Immobilized lactadherin versus uncoated plastic for 1 h in mouse aortic endothelial cells

Serum-starved mouse aortic endothelial cells were seeded for 1 h either on wells coated with recombinant mouse lactadherin or on uncoated tissue culture plastic. Lactadherin (MFGE8) is an extracellular matrix-associated glycoprotein that engages αv integrins through an RGD motif and accumulates in aged cardiac vessels.

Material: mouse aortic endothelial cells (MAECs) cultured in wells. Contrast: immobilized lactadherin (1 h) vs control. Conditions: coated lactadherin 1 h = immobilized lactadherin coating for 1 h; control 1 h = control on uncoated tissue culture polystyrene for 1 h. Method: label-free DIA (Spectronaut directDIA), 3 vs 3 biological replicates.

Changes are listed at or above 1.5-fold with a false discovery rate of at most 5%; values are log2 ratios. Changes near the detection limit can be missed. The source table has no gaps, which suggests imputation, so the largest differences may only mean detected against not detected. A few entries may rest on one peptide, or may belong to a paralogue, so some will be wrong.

Of 5779 proteins compared, 2 were higher and none lower in “coated lactadherin 1 h” than in “control 1 h”.

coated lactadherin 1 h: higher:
  Fosb [+3.3]
  Ptgs2 [+2.3]

FosB and prostaglandin G/H synthase 2 (COX-2) are immediate-early, inflammation-linked genes induced by many integrin and growth-factor signals, so their rise is not specific to lactadherin.